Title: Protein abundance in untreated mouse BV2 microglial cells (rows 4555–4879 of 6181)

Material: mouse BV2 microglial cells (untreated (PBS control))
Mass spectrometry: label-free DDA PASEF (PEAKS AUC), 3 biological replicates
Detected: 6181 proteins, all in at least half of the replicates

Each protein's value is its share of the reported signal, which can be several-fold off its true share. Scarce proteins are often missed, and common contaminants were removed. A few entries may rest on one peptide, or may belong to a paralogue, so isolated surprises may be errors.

Cog6 (Conserved oligomeric Golgi complex subunit 6): 13 ppm; Fv4 (Retrovirus-related Env polyprotein from Fv-4 locus): 13 ppm; Nfkbia (NF-kappa-B inhibitor alpha): 13 ppm; Top1mt (DNA topoisomerase I, mitochondrial): 13 ppm; Mllt3 (Protein AF-9): 13 ppm; Uhrf1bp1l: 13 ppm; Pts (6-pyruvoyl tetrahydrobiopterin synthase): 13 ppm; Adrbk2: 13 ppm; Crls1 (Cardiolipin synthase (CMP-forming)): 13 ppm; Ctsc (Dipeptidyl peptidase 1): 13 ppm; Smarca1 (SWI/SNF-related matrix-associated actin-dependent regulator of chromatin subfamily A member 1): 13 ppm.
Arhgap27 (Rho GTPase-activating protein 27): 13 ppm; Clk1 (Dual specificity protein kinase CLK1): 13 ppm; Lrrc57 (Leucine-rich repeat-containing protein 57): 13 ppm; Ccne1 (G1/S-specific cyclin-E1): 13 ppm; Ikbkg (NF-kappa-B essential modulator): 13 ppm; Higd1a (HIG1 domain family member 1A, mitochondrial): 13 ppm; Zbtb11 (Zinc finger and BTB domain-containing protein 11): 13 ppm; Llgl1 (Lethal(2) giant larvae protein homolog 1): 13 ppm; Chkb (Choline/ethanolamine kinase): 13 ppm; Znf800 (Zinc finger protein 800): 13 ppm; Nr2c2ap (Nuclear receptor 2C2-associated protein): 13 ppm.
Iah1 (Isoamyl acetate-hydrolyzing esterase 1 homolog): 13 ppm; Aggf1 (Angiogenic factor with G patch and FHA domains 1): 13 ppm; Bles03 (UPF0696 protein C11orf68 homolog): 13 ppm; Plcb2 (1-phosphatidylinositol 4,5-bisphosphate phosphodiesterase beta-2): 13 ppm; Noct (Nocturnin): 13 ppm; Kif16b (Kinesin-like protein KIF16B): 13 ppm; Paip1 (Polyadenylate-binding protein-interacting protein 1): 13 ppm; Rai1 (Retinoic acid-induced protein 1): 13 ppm; Itgb7 (Integrin beta-7): 13 ppm; Rbmx2 (RNA-binding motif protein, X-linked 2): 13 ppm; Cln8 (Protein CLN8): 13 ppm.
Hif1an (Hypoxia-inducible factor 1-alpha inhibitor): 13 ppm; Etv6 (Transcription factor ETV6): 13 ppm; Kdelr1 (ER lumen protein-retaining receptor 1): 13 ppm; Slc12a7 (Solute carrier family 12 member 7): 13 ppm; Fam3c (Protein FAM3C): 13 ppm; Cdca5 (Sororin): 13 ppm; Znf451 (E3 SUMO-protein ligase ZNF451): 13 ppm; Fancd2 (Fanconi anemia group D2 protein homolog): 13 ppm; Tm9sf1 (Transmembrane 9 superfamily member 1): 13 ppm; Polr3b (DNA-directed RNA polymerase III subunit RPC2): 13 ppm; Snap91 (Clathrin coat assembly protein AP180): 13 ppm.
Tmem40 (Transmembrane protein 40): 13 ppm; Deptor (DEP domain-containing mTOR-interacting protein): 13 ppm; Fastkd1 (FAST kinase domain-containing protein 1, mitochondrial): 13 ppm; Tubgcp4 (Gamma-tubulin complex component 4): 13 ppm; Icam1 (Intercellular adhesion molecule 1): 13 ppm; Haus2 (HAUS augmin-like complex subunit 2): 13 ppm; Tefm (Transcription elongation factor, mitochondrial): 13 ppm; Cdk5rap1 (Mitochondrial tRNA methylthiotransferase CDK5RAP1): 13 ppm; Dmxl1 (DmX-like protein 1): 13 ppm; Spg7 (Mitochondrial inner membrane m-AAA protease component paraplegin): 13 ppm; Clcn3 (H(+)/Cl(-) exchange transporter 3): 13 ppm.
Ica1 (Islet cell autoantigen 1): 13 ppm; Snapc4 (snRNA-activating protein complex subunit 4): 13 ppm; Ranbp6 (Ran-binding protein 6): 13 ppm; Mis12 (Protein MIS12 homolog): 13 ppm; Kansl2 (KAT8 regulatory NSL complex subunit 2): 13 ppm; Znf142 (Zinc finger protein 142): 13 ppm; Echdc2 (Enoyl-CoA hydratase domain-containing protein 2, mitochondrial): 13 ppm; Ralbp1 (RalA-binding protein 1): 13 ppm; Klrg2 (Killer cell lectin-like receptor subfamily G member 2): 13 ppm; Carhsp1 (Calcium-regulated heat stable protein 1): 13 ppm; Trmt11 (tRNA (guanine(10)-N(2))-methyltransferase TRMT11): 13 ppm.
Bak1 (Bcl-2 homologous antagonist/killer): 13 ppm; Tubgcp3 (Gamma-tubulin complex component 3): 13 ppm; Hook2 (Protein Hook homolog 2): 13 ppm; Dad1 (Dolichyl-diphosphooligosaccharide--protein glycosyltransferase subunit DAD1): 13 ppm; Abhd5 (1-acylglycerol-3-phosphate O-acyltransferase ABHD5): 13 ppm; Ss18 (Protein SSXT): 13 ppm; Uxs1 (UDP-glucuronic acid decarboxylase 1): 13 ppm; Edem3 (ER degradation-enhancing alpha-mannosidase-like protein 3): 13 ppm; Polrmt (DNA-directed RNA polymerase, mitochondrial): 13 ppm; Mrpl54 (Large ribosomal subunit protein mL54): 13 ppm; Clptm1l (Lipid scramblase CLPTM1L): 13 ppm.
Shq1 (Protein SHQ1 homolog): 13 ppm; Cep68 (Centrosomal protein of 68 kDa): 13 ppm; Mtpap (Poly(A) RNA polymerase, mitochondrial): 13 ppm; Echdc3 (Enoyl-CoA hydratase domain-containing protein 3, mitochondrial): 13 ppm; Bmi1 (Polycomb complex protein BMI-1): 13 ppm; Zkscan1 (Zinc finger protein with KRAB and SCAN domains 1): 12 ppm; Nagpa (N-acetylglucosamine-1-phosphodiester alpha-N-acetylglucosaminidase): 12 ppm; Bnip2 (BCL2/adenovirus E1B 19 kDa protein-interacting protein 2): 12 ppm; Lonp2 (Lon protease homolog 2, peroxisomal): 12 ppm; Nhej1 (Non-homologous end-joining factor 1): 12 ppm; Pak4 (Serine/threonine-protein kinase PAK 4): 12 ppm.
Eef1akmt4 (EEF1A lysine methyltransferase 4): 12 ppm; Ifi30 (Gamma-interferon-inducible lysosomal thiol reductase): 12 ppm; Eif4ebp1 (Eukaryotic translation initiation factor 4E-binding protein 1): 12 ppm; Pik3cg (Phosphatidylinositol 4,5-bisphosphate 3-kinase catalytic subunit gamma isoform): 12 ppm; Tcf4 (Transcription factor 4): 12 ppm; Rai14 (Ankycorbin): 12 ppm; Hmgcr (3-hydroxy-3-methylglutaryl-coenzyme A reductase): 12 ppm; Cit (Citron Rho-interacting kinase): 12 ppm; Dynlrb2 (Dynein light chain roadblock-type 2): 12 ppm; Rhot2 (Mitochondrial Rho GTPase 2): 12 ppm; Terf2 (Telomeric repeat-binding factor 2): 12 ppm.
Zfyve28 (Lateral signaling target protein 2 homolog): 12 ppm; Baiap2 (BAR/IMD domain-containing adapter protein 2): 12 ppm; Usp30 (Ubiquitin carboxyl-terminal hydrolase 30): 12 ppm; Trim35 (E3 ubiquitin-protein ligase TRIM35): 12 ppm; Clip2 (CAP-Gly domain-containing linker protein 2): 12 ppm; Slc2a6 (Solute carrier family 2, facilitated glucose transporter member 6): 12 ppm; Sf3b4 (Splicing factor 3B subunit 4): 12 ppm; Ak6 (Adenylate kinase isoenzyme 6): 12 ppm; Syn1 (Synapsin-1): 12 ppm; Erf (ETS domain-containing transcription factor ERF): 12 ppm; Ada (Adenosine deaminase): 12 ppm.
Lgals8 (Galectin-8): 12 ppm; Kcnma1 (Calcium-activated potassium channel subunit alpha-1): 12 ppm; Ap1g2 (AP-1 complex subunit gamma-like 2): 12 ppm; Fam168b (Myelin-associated neurite-outgrowth inhibitor): 12 ppm; B4galt5 (Beta-1,4-galactosyltransferase 5): 12 ppm; Rab13 (Ras-related protein Rab-13): 12 ppm; Hscb (Iron-sulfur cluster co-chaperone protein HscB): 12 ppm; Slc27a4 (Long-chain fatty acid transport protein 4): 12 ppm; Tcea2 (Transcription elongation factor A protein 2): 12 ppm; Rad51ap1 (RAD51-associated protein 1): 12 ppm; Unc45a (Protein unc-45 homolog A): 12 ppm.
Atf7ip (Activating transcription factor 7-interacting protein 1): 12 ppm; Sh2d3c (SH2 domain-containing protein 3C): 12 ppm; Sppl2a (Signal peptide peptidase-like 2A): 12 ppm; Lpp (Lipoma-preferred partner homolog): 12 ppm; Mtch1 (Mitochondrial carrier homolog 1): 12 ppm; Camk2g (Calcium/calmodulin-dependent protein kinase type II subunit gamma): 12 ppm; Wdr62 (WD repeat-containing protein 62): 12 ppm; Dffa (DNA fragmentation factor subunit alpha): 12 ppm; Gan (Gigaxonin): 12 ppm; Hdac4 (Histone deacetylase 4): 12 ppm; Kifbp (KIF-binding protein): 12 ppm.
Sun1 (SUN domain-containing protein 1): 12 ppm; Lancl1 (Glutathione S-transferase LANCL1): 12 ppm; Gtf2h3 (General transcription factor IIH subunit 3): 12 ppm; Cdc42se2 (CDC42 small effector protein 2): 12 ppm; Pdss2 (All trans-polyprenyl-diphosphate synthase PDSS2): 12 ppm; Gcfc2 (Intron Large complex component GCFC2): 12 ppm; Tep1 (Telomerase protein component 1): 12 ppm; Zfp11 (Zinc finger protein 11): 12 ppm; Ube2f (NEDD8-conjugating enzyme UBE2F): 12 ppm; Pde6d (Retinal rod rhodopsin-sensitive cGMP 3',5'-cyclic phosphodiesterase subunit delta): 12 ppm; Tap1 (Antigen peptide transporter 1): 12 ppm.
Dglucy (D-glutamate cyclase, mitochondrial): 12 ppm; Ercc1 (DNA excision repair protein ERCC-1): 12 ppm; Gnai3 (Guanine nucleotide-binding protein G(i) subunit alpha-3): 12 ppm; Tle4 (Transducin-like enhancer protein 4): 12 ppm; Lmtk2 (Serine/threonine-protein kinase LMTK2): 12 ppm; Tpst2 (Protein-tyrosine sulfotransferase 2): 12 ppm; Cd47 (Leukocyte surface antigen CD47): 12 ppm; Snrpf (Small nuclear ribonucleoprotein F): 12 ppm; Nadk2 (NAD kinase 2, mitochondrial): 12 ppm; Slc39a6 (Zinc transporter ZIP6): 12 ppm; Babam2 (BRISC and BRCA1-A complex member 2): 12 ppm.
Actr10 (Actin-related protein 10): 12 ppm; Nsd2 (Histone-lysine N-methyltransferase NSD2): 12 ppm; Atp6v1g3 (V-type proton ATPase subunit G 3): 12 ppm; Tmem176b (Transmembrane protein 176B): 12 ppm; Foxo1 (Forkhead box protein O1): 12 ppm; Wdr7 (WD repeat-containing protein 7): 12 ppm; Nbn (Nibrin): 12 ppm; Rab22a (Ras-related protein Rab-22A): 12 ppm; Nxt1 (NTF2-related export protein 1): 12 ppm; Trappc13 (Trafficking protein particle complex subunit 13): 12 ppm; Tmed1 (Transmembrane emp24 domain-containing protein 1): 12 ppm.
Cd63 (CD63 antigen): 12 ppm; Cdk19 (Cyclin-dependent kinase 19): 12 ppm; Tmem259 (Membralin): 12 ppm; Pik3c2a (Phosphatidylinositol 4-phosphate 3-kinase C2 domain-containing subunit alpha): 12 ppm; Dock5 (Dedicator of cytokinesis protein 5): 11 ppm; Tollip (Toll-interacting protein): 11 ppm; Rfxap (Regulatory factor X-associated protein): 11 ppm; Txlng (Gamma-taxilin): 11 ppm; Nelfcd (Negative elongation factor D): 11 ppm; Rps6ka5 (Ribosomal protein S6 kinase alpha-5): 11 ppm; Slc30a7 (Zinc transporter 7): 11 ppm.
Nr3c1 (Glucocorticoid receptor): 11 ppm; Dck (Deoxycytidine kinase): 11 ppm; Trappc6b (Trafficking protein particle complex subunit 6B): 11 ppm; Mrpl33 (Large ribosomal subunit protein bL33m): 11 ppm; Nars2 (Asparaginyl-tRNA synthetase): 11 ppm; Oxr1 (Oxidation resistance protein 1): 11 ppm; Aldh1l2 (Mitochondrial 10-formyltetrahydrofolate dehydrogenase): 11 ppm; Nmnat3 (Nicotinamide/nicotinic acid mononucleotide adenylyltransferase 3): 11 ppm; Dtwd1 (tRNA-uridine aminocarboxypropyltransferase 1): 11 ppm; Mitf (Microphthalmia-associated transcription factor): 11 ppm; Jak3 (Tyrosine-protein kinase JAK3): 11 ppm.
Rab6b (Ras-related protein Rab-6B): 11 ppm; Runx3 (Runt-related transcription factor 3): 11 ppm; Itga4 (Integrin alpha-4): 11 ppm; Fkbp8 (Peptidyl-prolyl cis-trans isomerase FKBP8): 11 ppm; Pip5k1a (Phosphatidylinositol 4-phosphate 5-kinase type-1 alpha): 11 ppm; Foxk2 (Forkhead box protein K2): 11 ppm; Lancl2 (LanC-like protein 2): 11 ppm; Tars3 (Threonine--tRNA ligase 2, cytoplasmic): 11 ppm; Wdr83 (WD repeat domain-containing protein 83): 11 ppm; Dyrk1a (Dual specificity tyrosine-phosphorylation-regulated kinase 1A): 11 ppm; Mrps26 (Small ribosomal subunit protein mS26): 11 ppm.
Sri (Sorcin): 11 ppm; Smg7 (Nonsense-mediated mRNA decay factor SMG7): 11 ppm; Rhoc (Rho-related GTP-binding protein RhoC): 11 ppm; Abtb2 (Ankyrin repeat and BTB/POZ domain-containing protein 2): 11 ppm; Pdzd11 (PDZ domain-containing protein 11): 11 ppm; P3h1 (Prolyl 3-hydroxylase 1): 11 ppm; Arhgap11a (Rho GTPase-activating protein 11A): 11 ppm; Cars2 (Probable cysteine--tRNA ligase, mitochondrial): 11 ppm; Melk (Maternal embryonic leucine zipper kinase): 11 ppm; Wbp4 (WW domain-binding protein 4): 11 ppm; Dgke (Diacylglycerol kinase epsilon): 11 ppm.
Nlrp3 (NACHT, LRR and PYD domains-containing protein 3): 11 ppm; Yif1a (Protein YIF1A): 11 ppm; Ino80c (INO80 complex subunit C): 11 ppm; Grpel2 (GrpE protein homolog 2, mitochondrial): 11 ppm; Flt1 (Vascular endothelial growth factor receptor 1): 11 ppm; Ppp2r5a (Serine/threonine-protein phosphatase 2A 56 kDa regulatory subunit alpha isoform): 11 ppm; Grk6 (G protein-coupled receptor kinase 6): 11 ppm; Dus1l (tRNA-dihydrouridine(16/17) synthase [NAD(P)(+)]-like): 11 ppm; Ctbs (Di-N-acetylchitobiase): 11 ppm; Best2 (Bestrophin-2): 11 ppm; Sec61g (Protein transport protein Sec61 subunit gamma): 11 ppm.
Med25 (Mediator of RNA polymerase II transcription subunit 25): 11 ppm; Cdc37l1 (Hsp90 co-chaperone Cdc37-like 1): 11 ppm; Supt7l (STAGA complex 65 subunit gamma): 11 ppm; Pip4k2b (Phosphatidylinositol 5-phosphate 4-kinase type-2 beta): 11 ppm; Rc3h2 (Roquin-2): 11 ppm; Atp1a4 (Sodium/potassium-transporting ATPase subunit alpha-4): 11 ppm; Ldlr (Low-density lipoprotein receptor): 11 ppm; Syngr1 (Synaptogyrin-1): 11 ppm; FRRS1 (Ferric-chelate reductase 1): 11 ppm; Setx (Probable helicase senataxin): 11 ppm; Nudt12 (NAD-capped RNA hydrolase NUDT12): 11 ppm.
Crmp1 (Dihydropyrimidinase-related protein 1): 11 ppm; Spred1 (Sprouty-related, EVH1 domain-containing protein 1): 11 ppm; Trmu (Mitochondrial tRNA-specific 2-thiouridylase 1): 11 ppm; Ncaph2 (Condensin-2 complex subunit H2): 11 ppm; Ergic3 (Endoplasmic reticulum-Golgi intermediate compartment protein 3): 11 ppm; Ppp1r13b (Apoptosis-stimulating of p53 protein 1): 11 ppm; Jcad (Junctional cadherin 5-associated protein): 11 ppm; Thg1l (Probable tRNA(His) guanylyltransferase): 11 ppm; Scnm1 (Sodium channel modifier 1): 11 ppm; Gnpda2 (Glucosamine-6-phosphate deaminase 2): 11 ppm; Cox7a2l: 11 ppm.
Ube4a (Ubiquitin conjugation factor E4 A): 11 ppm; Naxe (NAD(P)H-hydrate epimerase): 11 ppm; Ptgr2 (Prostaglandin reductase 2): 11 ppm; Tnfsf9 (Tumor necrosis factor ligand superfamily member 9): 11 ppm; Tada1 (Transcriptional adapter 1): 11 ppm; Uqcc2 (Ubiquinol-cytochrome c reductase complex assembly factor 2): 11 ppm; Tmem237 (Transmembrane protein 237): 11 ppm; Rrm2b (Ribonucleoside-diphosphate reductase subunit M2 B): 11 ppm; Dnajc3 (DnaJ homolog subfamily C member 3): 11 ppm; Atg16l1 (Autophagy-related protein 16-1): 11 ppm; Ca13 (Carbonic anhydrase 13): 11 ppm.
Ube2d2 (Ubiquitin-conjugating enzyme E2 D2): 11 ppm; Papolg (Poly(A) polymerase gamma): 11 ppm; Ndufaf5 (Arginine-hydroxylase NDUFAF5, mitochondrial): 11 ppm; Mboat7 (Membrane-bound acylglycerophosphatidylinositol O-acyltransferase MBOAT7): 11 ppm; Ndor1 (NADPH-dependent diflavin oxidoreductase 1): 11 ppm; Sirt5 (NAD-dependent protein deacylase sirtuin-5, mitochondrial): 11 ppm; Scarb2 (Lysosome membrane protein 2): 11 ppm; Mtatp6 (ATP synthase F(0) complex subunit a): 11 ppm; Nudt2 (Bis(5'-nucleosyl)-tetraphosphatase [asymmetrical]): 11 ppm; Plekhm1 (Pleckstrin homology domain-containing family M member 1): 11 ppm; Sik3 (Serine/threonine-protein kinase SIK3): 11 ppm.
Mtm1 (Myotubularin): 11 ppm; Tti2 (TELO2-interacting protein 2): 11 ppm; Tti1 (TELO2-interacting protein 1 homolog): 11 ppm; Fmc1 (Protein FMC1 homolog): 11 ppm; Mrm3 (rRNA methyltransferase 3, mitochondrial): 11 ppm; Aagab (Alpha- and gamma-adaptin-binding protein p34): 11 ppm; Etnk1 (Ethanolamine kinase 1): 11 ppm; Prepl (Prolyl endopeptidase-like): 11 ppm; Kmt2a (Histone-lysine N-methyltransferase 2A): 11 ppm; Gpsm3 (G-protein-signaling modulator 3): 11 ppm; Gna14 (Guanine nucleotide-binding protein subunit alpha-14): 10 ppm.
Camk1d (Calcium/calmodulin-dependent protein kinase type 1D): 10 ppm; Trim27 (Zinc finger protein RFP): 10 ppm; Tsen2 (tRNA-splicing endonuclease subunit Sen2): 10 ppm; Zfp28 (Zinc finger protein 28): 10 ppm; Mul1 (Mitochondrial ubiquitin ligase activator of NFKB 1): 10 ppm; Ikbke (Inhibitor of nuclear factor kappa-B kinase subunit epsilon): 10 ppm; Bbx (HMG box transcription factor BBX): 10 ppm; Sqor (Sulfide:quinone oxidoreductase, mitochondrial): 10 ppm; Fibp (Acidic fibroblast growth factor intracellular-binding protein): 10 ppm; Tpst1 (Protein-tyrosine sulfotransferase 1): 10 ppm; Tfb2m (Dimethyladenosine transferase 2, mitochondrial): 10 ppm.
Pcyt1b (Choline-phosphate cytidylyltransferase B): 10 ppm; Znf592 (Zinc finger protein 592): 10 ppm; Brat1 (Integrator complex assembly factor BRAT1): 10 ppm; Bcr (Breakpoint cluster region protein): 10 ppm; Map6 (Microtubule-associated protein 6): 10 ppm; Thap11 (THAP domain-containing protein 11): 10 ppm; Nav1 (Neuron navigator 1): 10 ppm; Aar2 (Protein AAR2 homolog): 10 ppm; Casp9 (Caspase-9): 10 ppm; H1-3 (Histone H1.3): 10 ppm; Dnttip1 (Deoxynucleotidyltransferase terminal-interacting protein 1): 10 ppm.
Micu1 (Calcium uptake protein 1, mitochondrial): 10 ppm; Aldh3b3 (Aldehyde dehydrogenase family 3 member B3): 10 ppm; Tor3a (Torsin-3A): 10 ppm; Hsd17b7 (3-keto-steroid reductase/17-beta-hydroxysteroid dehydrogenase 7): 10 ppm; Pccb (Propionyl-CoA carboxylase beta chain, mitochondrial): 10 ppm; Map3k1 (Mitogen-activated protein kinase kinase kinase 1): 10 ppm; Xylb (Xylulose kinase): 10 ppm; Mapk3 (Mitogen-activated protein kinase 3): 10 ppm; Igf1 (Insulin-like growth factor 1): 10 ppm; Ccdc50 (Coiled-coil domain-containing protein 50): 10 ppm; Lrrc8a (Volume-regulated anion channel subunit LRRC8A): 10 ppm.
Phactr1 (Phosphatase and actin regulator 1): 10 ppm; Brcc3 (Lys-63-specific deubiquitinase BRCC36): 10 ppm; Ormdl3 (ORM1-like protein 3): 10 ppm; Tkfc (Triokinase/FMN cyclase): 10 ppm; Znf335 (Zinc finger protein 335): 10 ppm; Srpk2 (SRSF protein kinase 2): 10 ppm; Ube2q2 (Ubiquitin-conjugating enzyme E2 Q2): 10 ppm; Selenot (Thioredoxin reductase-like selenoprotein T): 10 ppm; Npc2 (NPC intracellular cholesterol transporter 2): 10 ppm; Adgre1 (Adhesion G protein-coupled receptor E1): 10 ppm; Mrps11 (Small ribosomal subunit protein uS11m): 10 ppm.
Thap12 (52 kDa repressor of the inhibitor of the protein kinase): 10 ppm; Gtf2h4 (General transcription factor IIH subunit 4): 10 ppm; Ska3 (SKA complex subunit 3): 10 ppm; Atf3 (Cyclic AMP-dependent transcription factor ATF-3): 10 ppm; Uvrag (UV radiation resistance-associated protein): 10 ppm; Tnrc6a (Trinucleotide repeat-containing gene 6A protein): 10 ppm.